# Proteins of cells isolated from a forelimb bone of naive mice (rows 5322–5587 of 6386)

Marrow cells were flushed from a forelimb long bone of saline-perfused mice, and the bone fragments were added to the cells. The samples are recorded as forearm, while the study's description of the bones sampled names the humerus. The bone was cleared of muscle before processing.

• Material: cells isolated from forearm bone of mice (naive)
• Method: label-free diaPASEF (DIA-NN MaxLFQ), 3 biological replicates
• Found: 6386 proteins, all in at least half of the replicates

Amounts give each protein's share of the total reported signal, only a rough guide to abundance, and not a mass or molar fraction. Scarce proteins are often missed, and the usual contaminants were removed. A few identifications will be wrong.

rank	gene	protein	abundance (ppm)	detected_in
5322	Csnk1g2/Csnk1g3	Casein kinase I isoform gamma-2	14	3/3
5323	Cbx8	Chromobox protein homolog 8	14	3/3
5324	Tbrg4	FAST kinase domain-containing protein 4	14	2/3
5325	Kiaa0319l	Dyslexia-associated protein KIAA0319-like protein	14	3/3
5326	Mrps30	Large ribosomal subunit protein mL65	14	3/3
5327	Bet1l	BET1-like protein	14	2/3
5328	Rufy3	Protein RUFY3	14	3/3
5329	Spc24	Kinetochore protein Spc24	14	3/3
5330	Tmem179b	Transmembrane protein 179B	14	3/3
5331	Ptgds	Prostaglandin-H2 D-isomerase	14	3/3
5332	Fuca1	Tissue alpha-L-fucosidase	14	2/3
5333	Arl6ip4	ADP-ribosylation factor-like protein 6-interacting protein 4	14	2/3
5334	Znf22	Zinc finger protein 22	14	2/3
5335	Pecam1	Platelet endothelial cell adhesion molecule	13	3/3
5336	Gabpb2	GA-binding protein subunit beta-2	13	3/3
5337	Arfgef3	Brefeldin A-inhibited guanine nucleotide-exchange protein 3	13	2/3
5338	Ppcs	Phosphopantothenate--cysteine ligase	13	3/3
5339	Wdr46	WD repeat-containing protein 46	13	2/3
5340	Mzt1	Mitotic-spindle organizing protein 1	13	3/3
5341	Cebpz	CCAAT/enhancer-binding protein zeta	13	3/3
5342	rp9	Retinitis pigmentosa 9 protein homolog	13	3/3
5343	Mrc2	C-type mannose receptor 2	13	3/3
5344	L1cam	Neural cell adhesion molecule L1	13	2/3
5345	Hdac6	Protein deacetylase HDAC6	13	3/3
5346	Ccl6	C-C motif chemokine 6	13	3/3
5347	Specc1l	Cytospin-A	13	3/3
5348	Znf740	Zinc finger protein 740	13	3/3
5349	Hmgcs1	Hydroxymethylglutaryl-CoA synthase, cytoplasmic	13	2/3
5350	Bloc1s1	Biogenesis of lysosome-related organelles complex 1 subunit 1	13	3/3
5351	Mindy3	Ubiquitin carboxyl-terminal hydrolase MINDY-3	13	3/3
5352	Coq5	2-methoxy-6-polyprenyl-1,4-benzoquinol methylase, mitochondrial	13	3/3
5353	Exosc3	Exosome complex component RRP40	13	3/3
5354	Dhx37	DEAH (Asp-Glu-Ala-His) box polypeptide 37	13	2/3
5355	Ddhd2	Triacylglycerol hydrolase DDHD2	13	2/3
5356	Urb1	Nucleolar pre-ribosomal-associated protein 1	13	3/3
5357	Cyth1	Cytohesin-1	13	3/3
5358	Ankzf1	tRNA endonuclease ANKZF1	13	3/3
5359	Chd9	Chromodomain-helicase-DNA-binding protein 9	13	3/3
5360	Vps72	Vacuolar protein sorting-associated protein 72 homolog	13	2/3
5361	Mup17	Major urinary protein 17	13	3/3
5362	Haus5	HAUS augmin-like complex subunit 5	13	3/3
5363	Ttll1	Polyglutamylase complex subunit TTLL1	13	2/3
5364	Dtnbp1	Dysbindin	13	3/3
5365	Pld1	Phospholipase D1	13	2/3
5366	Cmc4	Cx9C motif-containing protein 4	13	2/3
5367	Fars2	Phenylalanine--tRNA ligase, mitochondrial	13	3/3
5368	Nol11	Nucleolar protein 11	13	3/3
5369	Mrpl48	Large ribosomal subunit protein mL48	13	3/3
5370	Cd14	Monocyte differentiation antigen CD14	13	2/3
5371	Ccdc190	Coiled-coil domain-containing protein 190	13	3/3
5372	Bmx	Cytoplasmic tyrosine-protein kinase BMX	13	3/3
5373	Tfdp1	Transcription factor Dp-1	13	3/3
5374	Atg9a	Autophagy-related protein 9A	13	3/3
5375	Kcnd1	A-type voltage-gated potassium channel KCND1	13	2/3
5376	Pdcd2	Programmed cell death protein 2	13	3/3
5377	Sec24d	Sec24-related gene family, member D (S. cerevisiae)	13	2/3
5378	Hycc1	Hyccin	13	2/3
5379	Ccdc167	Coiled-coil domain-containing protein 167	13	3/3
5380	Smarcd1	SWI/SNF-related matrix-associated actin-dependent regulator of chromatin subfamily D member 1	13	3/3
5381	Dsn1	Kinetochore-associated protein DSN1 homolog	13	3/3
5382	Yeats2	YEATS domain-containing protein 2	13	3/3
5383	Sema4c	Semaphorin-4C	13	2/3
5384	Mrpl55	Large ribosomal subunit protein mL55	13	3/3
5385	Arhgef37	Rho guanine nucleotide exchange factor 37	13	3/3
5386	Coq7	NADPH-dependent 3-demethoxyubiquinone 3-hydroxylase, mitochondrial	13	3/3
5387	Rrp7a	Ribosomal RNA-processing protein 7 homolog A	13	3/3
5388	Plekhg3	Pleckstrin homology domain-containing family G member 3	13	3/3
5389	Prmt9	Protein arginine N-methyltransferase 9	13	3/3
5390	Armc8	Armadillo repeat-containing protein 8	13	3/3
5391	Agpat2	1-acyl-sn-glycerol-3-phosphate acyltransferase beta	13	2/3
5392	Homer3	Homer protein homolog 3	13	3/3
5393	Degs1	Sphingolipid delta(4)-desaturase DES1	13	2/3
5394	Anapc7	Anaphase-promoting complex subunit 7	13	2/3
5395	Lrch3	DISP complex protein LRCH3	13	3/3
5396	Stambp	STAM-binding protein	13	3/3
5397	Rcl1	RNA 3'-terminal phosphate cyclase-like protein	13	3/3
5398	Abcb4	Phosphatidylcholine translocator ABCB4	13	2/3
5399	Gpr107	Protein GPR107	13	3/3
5400	Gmpr	GMP reductase 1	13	3/3
5401	Fcgr4	Low affinity immunoglobulin gamma Fc region receptor III-A	13	3/3
5402	Rex1bd	Required for excision 1-B domain-containing protein	13	3/3
5403	Csnk1d/Csnk1e	Casein kinase I isoform delta	13	3/3
5404	Arhgap11a	Rho GTPase-activating protein 11A	13	3/3
5405	Casp9	Caspase-9	13	3/3
5406	Naip2	Baculoviral IAP repeat-containing protein 1b	13	3/3
5407	Asf1b	Histone chaperone ASF1B	13	2/3
5408	Eml1	Echinoderm microtubule-associated protein-like 1	13	2/3
5409	Pfkfb2	6-phosphofructo-2-kinase/fructose-2,6-bisphosphatase 2	13	2/3
5410	Ryr1	Ryanodine receptor 1	13	2/3
5411	Scyl3	Protein-associating with the carboxyl-terminal domain of ezrin	13	3/3
5412	Golga4	Golgin subfamily A member 4	13	3/3
5413	Ly86	Lymphocyte antigen 86	13	3/3
5414	Slc4a2	Anion exchange protein 2	13	2/3
5415	Cyp20a1	Cytochrome P450 20A1	13	3/3
5416	Odr4	Protein odr-4 homolog	13	2/3
5417	Ube2s	Ubiquitin-conjugating enzyme E2 S	13	3/3
5418	Gse1	Genetic suppressor element 1	13	3/3
5419	Fcn1	Ficolin-1	13	3/3
5420	Samd1	Sterile alpha motif domain-containing protein 1	13	3/3
5421	Hopx	Homeodomain-only protein	13	2/3
5422	Zmym4	Zinc finger MYM-type protein 4	13	2/3
5423	LRWD1	Leucine-rich repeat and WD repeat-containing protein 1	13	3/3
5424	Kif14	Kinesin-like protein KIF14	13	3/3
5425	Fmnl2	Formin-like protein 2	13	3/3
5426	Ehmt1	Histone-lysine N-methyltransferase EHMT1	13	3/3
5427	Ttc5	Tetratricopeptide repeat protein 5	13	3/3
5428	Aagab	Alpha- and gamma-adaptin-binding protein p34	13	3/3
5429	Hrc	Histidine-rich calcium-binding protein	13	2/3
5430	Mcat	Malonyl-CoA-acyl carrier protein transacylase, mitochondrial	13	3/3
5431	Acbd5	Acyl-CoA-binding domain-containing protein 5	13	3/3
5432	Col4a1	Collagen alpha-1(IV) chain	13	2/3
5433	Cep57	Centrosomal protein of 57 kDa	13	3/3
5434	Parp10	Protein mono-ADP-ribosyltransferase PARP10	13	2/3
5435	Rps19bp1	Active regulator of SIRT1	13	3/3
5436	Abcg3	ATP-binding cassette sub-family G member 3	13	3/3
5437	Ube2j1	Ubiquitin-conjugating enzyme E2 J1	13	3/3
5438	Nkap	NF-kappa-B-activating protein	13	3/3
5439	Ubp1	Upstream-binding protein 1	13	3/3
5440	Igkv6-15	Immunoglobulin kappa variable 6-15	13	2/3
5441	Armh3	Armadillo-like helical domain-containing protein 3	13	3/3
5442	Psme4	Proteasome activator complex subunit 4	13	3/3
5443	Parp2	Poly [ADP-ribose] polymerase 2	13	3/3
5444	Gstk1	Glutathione S-transferase kappa 1	13	2/3
5445	Bub1b	Mitotic checkpoint serine/threonine-protein kinase BUB1 beta	13	3/3
5446	Adrb2	Beta-2 adrenergic receptor	13	2/3
5447	Caskin1	Caskin-1	13	2/3
5448	Cdk7	Cyclin-dependent kinase 7	13	3/3
5449	Lars2	Probable leucine--tRNA ligase, mitochondrial	13	2/3
5450	Ralgapa1	Ral GTPase-activating protein subunit alpha-1	13	3/3
5451	Mblac1	Metallo-beta-lactamase domain-containing protein 1	13	2/3
5452	Znf598	E3 ubiquitin-protein ligase ZNF598	12	3/3
5453	Hira	Protein HIRA	12	3/3
5454	Mapk4	Mitogen-activated protein kinase 4	12	2/3
5455	Unc80	Protein unc-80 homolog	12	2/3
5456	Chid1	Chitinase domain-containing protein 1	12	3/3
5457	Polr3c	DNA-directed RNA polymerase III subunit RPC3	12	3/3
5458	Rpp25l	Ribonuclease P protein subunit p25-like protein	12	3/3
5459	Gemin4	Gem (Nuclear organelle) associated protein 4	12	3/3
5460	Esf1	ESF1 homolog	12	3/3
5461	Slc9a6	Sodium/hydrogen exchanger 6	12	3/3
5462	Ciao2a	Cytosolic iron-sulfur assembly component 2A	12	3/3
5463	Tfb1m	Dimethyladenosine transferase 1, mitochondrial	12	3/3
5464	Fcgr1	High affinity immunoglobulin gamma Fc receptor I	12	3/3
5465	Mrrf	Ribosome-recycling factor, mitochondrial	12	2/3
5466	Adipoq	Adiponectin	12	2/3
5467	Abhd17a	Alpha/beta hydrolase domain-containing protein 17A	12	3/3
5468	Nol8	Nucleolar protein 8	12	2/3
5469	Mindy2	Ubiquitin carboxyl-terminal hydrolase MINDY-2	12	3/3
5470	Tcap	Telethonin	12	2/3
5471	Golph3	Golgi phosphoprotein 3	12	3/3
5472	Mroh1	Maestro heat-like repeat-containing protein family member 1	12	3/3
5473	Vps39	Vam6/Vps39-like protein	12	2/3
5474	Ap4e1	AP-4 complex subunit epsilon-1	12	3/3
5475	Hip1	Huntingtin-interacting protein 1	12	3/3
5476	Nfam1	NFAT activation molecule 1	12	3/3
5477	Chuk	Inhibitor of nuclear factor kappa-B kinase subunit alpha	12	3/3
5478	St3gal6	Type 2 lactosamine alpha-2,3-sialyltransferase	12	3/3
5479	Plxna1	Plexin-A1	12	3/3
5480	Trmt10c	tRNA methyltransferase 10 homolog C	12	3/3
5481	Adgre4	Adhesion G protein-coupled receptor E4	12	3/3
5482	Arl6ip6	ADP-ribosylation factor-like protein 6-interacting protein 6	12	3/3
5483	Dctn4	Dynactin subunit 4	12	2/3
5484	Tdrd3	Tudor domain-containing protein 3	12	2/3
5485	Marchf5	E3 ubiquitin-protein ligase MARCHF5	12	3/3
5486	Siae	Sialate O-acetylesterase	12	3/3
5487	Pdp1	[Pyruvate dehydrogenase [acetyl-transferring]]-phosphatase 1, mitochondrial	12	3/3
5488	Slc7a5	Large neutral amino acids transporter small subunit 1	12	3/3
5489	Itfg1	T-cell immunomodulatory protein	12	3/3
5490	Utp3	Something about silencing protein 10	12	3/3
5491	Fkbp7	Peptidyl-prolyl cis-trans isomerase FKBP7	12	3/3
5492	Wdr53	WD repeat-containing protein 53	12	2/3
5493	Retreg3	Reticulophagy regulator 3	12	3/3
5494	Paxip1	PAX-interacting protein 1	12	2/3
5495	Scnm1	Sodium channel modifier 1	12	3/3
5496	Stim2	Stromal interaction molecule 2	12	2/3
5497	Mtnd4	NADH-ubiquinone oxidoreductase chain 4	12	3/3
5498	Gtf2a2	Transcription initiation factor IIA subunit 2	12	2/3
5499	Tsc2	Tuberin	12	2/3
5500	Ap4m1	AP-4 complex subunit mu-1	12	3/3
5501	Pacc1	Proton-activated chloride channel	12	3/3
5502	Polr1e	DNA-directed RNA polymerase I subunit RPA49	12	3/3
5503	Vkorc1l1	Vitamin K epoxide reductase complex subunit 1-like protein 1	12	3/3
5504	Ndufa11	NADH dehydrogenase [ubiquinone] 1 alpha subcomplex subunit 11	12	2/3
5505	Ints14	Integrator complex subunit 14	12	3/3
5506	Tnip1	TNFAIP3-interacting protein 1	12	3/3
5507	Zbp1	Z-DNA-binding protein 1	12	3/3
5508	Pold3	DNA polymerase delta subunit 3	12	2/3
5509	Rbl2	Retinoblastoma-like protein 2	12	3/3
5510	D17h6s53e	Uncharacterized protein C6orf47 homolog	12	3/3
5511	Ptpn9	Tyrosine-protein phosphatase non-receptor type 9	12	3/3
5512	F8a1	40-kDa huntingtin-associated protein	12	3/3
5513	Art4	Ecto-ADP-ribosyltransferase 4	12	3/3
5514	Ksr1	Kinase suppressor of Ras 1	12	3/3
5515	Q80WR5	UPF0688 protein C1orf174 homolog	12	3/3
5516	Dnajb12	DnaJ homolog subfamily B member 12	12	3/3
5517	Pnisr	Arginine/serine-rich protein PNISR	12	3/3
5518	Galc	Galactocerebrosidase	12	2/3
5519	Lmbrd1	Lysosomal cobalamin transport escort protein LMBD1	12	3/3
5520	Bcl11a	BCL11 transcription factor A	12	2/3
5521	Snx22	Sorting nexin 22	12	3/3
5522	Gnpnat1	Glucosamine 6-phosphate N-acetyltransferase	12	3/3
5523	Nlrc4	NLR family CARD domain-containing protein 4	12	2/3
5524	Rmdn1	Regulator of microtubule dynamics protein 1	12	3/3
5525	Cars2	Probable cysteine--tRNA ligase, mitochondrial	12	3/3
5526	Ascc1	Activating signal cointegrator 1 complex subunit 1	12	3/3
5527	Fuca2	Plasma alpha-L-fucosidase	12	3/3
5528	Trim12a	Tripartite motif-containing protein 12A	12	3/3
5529	Tnrc6b	Trinucleotide repeat-containing gene 6B protein	12	3/3
5530	Tmem201	Transmembrane protein 201	12	3/3
5531	Ighv1-31	Immunoglobulin heavy variable 1-31	12	3/3
5532	Gpatch1	G patch domain-containing protein 1	12	2/3
5533	Ace	Angiotensin-converting enzyme	12	2/3
5534	Rpl7l1	Large ribosomal subunit protein uL30-like 1	12	3/3
5535	Brap	BRCA1-associated protein	12	3/3
5536	Ccdc174	Coiled-coil domain-containing protein 174	12	3/3
5537	Prom1	Prominin-1	12	2/3
5538	Rsrc1	Serine/Arginine-related protein 53	12	2/3
5539	Mbd1	Methyl-CpG-binding domain protein 1	12	2/3
5540	Adgrl2	Adhesion G protein-coupled receptor L2	12	2/3
5541	Pcbd1	Pterin-4-alpha-carbinolamine dehydratase	12	2/3
5542	Tal1	T-cell acute lymphocytic leukemia protein 1 homolog	12	3/3
5543	A630001G21Rik	RIKEN cDNA A630001G21 gene	12	3/3
5544	Mindy1	Ubiquitin carboxyl-terminal hydrolase MINDY-1	12	3/3
5545	Dym	Dymeclin	12	3/3
5546	Pik3c3	Phosphatidylinositol 3-kinase catalytic subunit type 3	12	3/3
5547	Ighd	Immunoglobulin heavy constant delta	12	3/3
5548	Atg12	Ubiquitin-like protein ATG12	12	3/3
5549	Itpr2	Inositol 1,4,5-trisphosphate-gated calcium channel ITPR2	12	3/3
5550	Tstd3	Thiosulfate sulfurtransferase/rhodanese-like domain-containing protein 3	11	3/3
5551	Wdfy2	WD repeat and FYVE domain-containing protein 2	11	3/3
5552	Dpp4	Dipeptidyl peptidase 4	11	3/3
5553	Ly6g6f	Ly6g6f protein	11	3/3
5554	Papss1	Bifunctional 3'-phosphoadenosine 5'-phosphosulfate synthase 1	11	3/3
5555	Wdr45b	WD repeat domain phosphoinositide-interacting protein 3	11	3/3
5556	Ggps1	Geranylgeranyl pyrophosphate synthase	11	3/3
5557	Acp3	Prostatic acid phosphatase	11	3/3
5558	Rpap1	RNA polymerase II-associated protein 1	11	3/3
5559	Spryd3	SPRY domain-containing 3	11	2/3
5560	Nipsnap1	Protein NipSnap homolog 1	11	2/3
5561	Map3k7	Mitogen-activated protein kinase kinase kinase 7	11	3/3
5562	Sirt5	NAD-dependent protein deacylase sirtuin-5, mitochondrial	11	2/3
5563	Mfge8	Lactadherin	11	2/3
5564	Fmo2	Dimethylaniline monooxygenase [N-oxide-forming] 2	11	3/3
5565	Exosc7	Exosome complex exonuclease RRP42	11	3/3
5566	Ncor2	Nuclear receptor corepressor 2	11	3/3
5567	Narf	Nuclear prelamin A recognition factor	11	3/3
5568	Polr1d	DNA-directed RNA polymerases I and III subunit RPAC2	11	3/3
5569	Q3U6N9	UPF0488 protein C8orf33 homolog	11	2/3
5570	Cnot6l	CCR4-NOT transcription complex subunit 6-like	11	2/3
5571	Poglut2	Protein O-glucosyltransferase 2	11	3/3
5572	Osbpl7	Oxysterol-binding protein	11	2/3
5573	Tnfrsf26	Tumor necrosis factor receptor superfamily member 26	11	2/3
5574	Wdr89	WD repeat-containing protein 89	11	2/3
5575	Txnrd3	Thioredoxin reductase 3	11	3/3
5576	Llph	Protein LLP homolog	11	2/3
5577	Zfp28	Zinc finger protein 28	11	3/3
5578	Rbpms	RNA-binding protein with multiple splicing	11	3/3
5579	Tjp2	Tight junction protein 2	11	3/3
5580	Aven	Cell death regulator Aven	11	3/3
5581	Rnf14	E3 ubiquitin-protein ligase RNF14	11	3/3
5582	Cmc2	COX assembly mitochondrial protein 2 homolog	11	2/3
5583	Bckdk	Branched-chain alpha-ketoacid dehydrogenase kinase	11	3/3
5584	Tbc1d20	TBC1 domain family member 20	11	3/3
5585	Eif4e3	Eukaryotic translation initiation factor 4E type 3	11	2/3
5586	Hbs1l	HBS1-like protein	11	3/3
5587	Slc40a1	Ferroportin	11	3/3